## Danio rerio gpm6aa Glycoprotein M6Aa

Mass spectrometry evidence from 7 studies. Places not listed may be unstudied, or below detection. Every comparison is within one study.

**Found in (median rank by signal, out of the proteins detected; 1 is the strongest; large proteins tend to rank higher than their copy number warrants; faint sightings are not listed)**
telencephalon  #52 of 700 (1 study)
tectum and habenula  #66 of 720 (1 study)
medulla oblongata  #240 of 580 (1 study)
embryo  #580 of 1500 (1 study)
larva  #940 of 3700 (2 studies, 530 to 1400)
eye  #1400 of 2700 (1 study)
larval trunk  #2100 of 5700 (1 study)

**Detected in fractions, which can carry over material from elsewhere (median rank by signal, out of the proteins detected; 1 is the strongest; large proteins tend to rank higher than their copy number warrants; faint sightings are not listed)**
brain, myelin  #110 of 480 (1 study)